## APZ42_018949 – Integrin beta, Daphnia magna

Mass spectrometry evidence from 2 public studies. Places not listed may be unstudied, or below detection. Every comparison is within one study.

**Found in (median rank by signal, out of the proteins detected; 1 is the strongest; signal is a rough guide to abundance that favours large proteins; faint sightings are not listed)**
- whole body — #1100 of 4400 (1 study)
- whole organism — #840 of 2300 (1 study)
- gut — #2600 of 5000 (1 study)